**Metabolite changes in Saccharomyces cerevisiae sam1 sam2 double-knockout cells 15 h after S-adenosylmethionine withdrawal**

Budding yeast lacking both SAM synthetase genes, SAM1 and SAM2, rely on S-adenosylmethionine (SAM) added to the medium. CEN.PK double-knockout cells grown with SAM were washed and cultured without it, and cells sampled 15 h later were compared with those at the time of the switch. SAM donates methyl groups and is needed by lipoyl synthase, which equips the pyruvate and 2-oxoglutarate dehydrogenase complexes of the TCA cycle.

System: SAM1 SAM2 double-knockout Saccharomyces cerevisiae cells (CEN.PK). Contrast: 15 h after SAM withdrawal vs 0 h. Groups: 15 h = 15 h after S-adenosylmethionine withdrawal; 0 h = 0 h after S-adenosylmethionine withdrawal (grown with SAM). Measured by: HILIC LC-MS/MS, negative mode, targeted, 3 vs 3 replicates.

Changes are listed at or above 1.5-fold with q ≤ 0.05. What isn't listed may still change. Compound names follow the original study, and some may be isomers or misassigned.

Of 122 compounds compared, 23 were higher and 16 lower in “15 h” than in “0 h”.

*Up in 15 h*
{"Molecule": "Trehalose", "Factor": "62x", "Replicates agreeing": "3/3"}
{"Molecule": "Carbamoyl phosphate", "Factor": "42x", "Replicates agreeing": "3/3"}
{"Molecule": "Uridine", "Factor": "24x", "Replicates agreeing": "3/3"}
{"Molecule": "cis-Aconitic acid", "Factor": "12x", "Replicates agreeing": "3/3"}
{"Molecule": "Uracil", "Factor": "8.2x", "Replicates agreeing": "3/3"}
{"Molecule": "6-Phosphogluconic acid", "Factor": "7.6x", "Replicates agreeing": "3/3"}
{"Molecule": "IDP", "Factor": "5.8x", "Replicates agreeing": "3/3"}
{"Molecule": "Adenosine 5'-phosphosulfate", "Factor": "5.5x", "Replicates agreeing": "3/3"}
{"Molecule": "dGDP", "Factor": "4.7x", "Replicates agreeing": "3/3"}
{"Molecule": "Fumaric acid", "Factor": "4.2x", "Replicates agreeing": "3/3"}
{"Molecule": "UDP-glucose", "Factor": "3.9x", "Replicates agreeing": "3/3"}
{"Molecule": "Malic acid", "Factor": "3.8x", "Replicates agreeing": "3/3"}
{"Molecule": "Phenyllactic acid", "Factor": "3.5x", "Replicates agreeing": "3/3"}
{"Molecule": "2-Oxoisovaleric acid", "Factor": "3.4x", "Replicates agreeing": "3/3"}
{"Molecule": "Glucaric acid", "Factor": "3.3x", "Replicates agreeing": "3/3"}
{"Molecule": "UDP", "Factor": "3.2x", "Replicates agreeing": "3/3"}
{"Molecule": "Deoxyribose 1-phosphate", "Factor": "3.2x", "Replicates agreeing": "3/3"}
{"Molecule": "N-Acetylalanine", "Factor": "3x", "Replicates agreeing": "3/3"}
{"Molecule": "dGTP", "Factor": "3x", "Replicates agreeing": "3/3"}
{"Molecule": "ATP", "Factor": "2.9x", "Replicates agreeing": "3/3"}
{"Molecule": "Kynurenic acid", "Factor": "2.1x", "Replicates agreeing": "3/3"}
{"Molecule": "UDP-N-acetylglucosamine", "Factor": "1.6x", "Replicates agreeing": "3/3"}

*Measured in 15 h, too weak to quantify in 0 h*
{"Metabolite": "dTDP", "Replicates detected": "3/3"}

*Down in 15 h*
{"Name": "Orotic acid", "Factor": "14x", "Replicates agreeing": "3/3"}
{"Name": "Carbamoylaspartic acid", "Factor": "6.8x", "Replicates agreeing": "3/3"}
{"Name": "4-Aminobenzoic acid", "Factor": "6.8x", "Replicates agreeing": "3/3"}
{"Name": "S-Adenosylhomocysteine", "Factor": "6.5x", "Replicates agreeing": "3/3"}
{"Name": "Thymidine", "Factor": "4.3x", "Replicates agreeing": "2/2"}
{"Name": "2-Oxo-4-methylthiobutanoic acid", "Factor": "4.2x", "Replicates agreeing": "3/3"}
{"Name": "Glycerol 3-phosphate", "Factor": "4x", "Replicates agreeing": "3/3"}
{"Name": "NADPH", "Factor": "3.5x", "Replicates agreeing": "3/3"}
{"Name": "2-Isopropylmalic acid", "Factor": "3.4x", "Replicates agreeing": "3/3"}
{"Name": "Inosine", "Factor": "2.9x", "Replicates agreeing": "3/3"}
{"Name": "Glyceraldehyde 3-phosphate", "Factor": "2.9x", "Replicates agreeing": "3/3"}
{"Name": "Dihydroxyacetone phosphate", "Factor": "2.5x", "Replicates agreeing": "3/3"}
{"Name": "Hypoxanthine", "Factor": "2.4x", "Replicates agreeing": "3/3"}
{"Name": "Glutathione", "Factor": "2.2x", "Replicates agreeing": "3/3"}
{"Name": "Xanthurenic acid", "Factor": "2.1x", "Replicates agreeing": "3/3"}
{"Name": "Orotidylic acid", "Factor": "1.9x", "Replicates agreeing": "3/3"}

Trehalose, a storage and stress sugar, is the most elevated metabolite, and carbamoyl phosphate also accumulates, while the downstream pyrimidine intermediates carbamoylaspartate and orotic acid fall. S-adenosylhomocysteine falls, in keeping with depleted SAM. After 15 h, arrested growth and time in culture are likely to contribute alongside SAM loss itself.